**Neurospora crassa B9K17.150 Arginine biosynthesis bifunctional protein ArgJ, mitochondrial**

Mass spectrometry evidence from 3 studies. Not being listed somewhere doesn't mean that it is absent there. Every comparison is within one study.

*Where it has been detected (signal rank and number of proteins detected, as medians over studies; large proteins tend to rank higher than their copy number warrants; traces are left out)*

- cultured cells; #340 of 3200 (2 studies, 260 to 430)
- mycelium; #390 of 3600 (1 study)
- conidia; #600 of 3600 (1 study)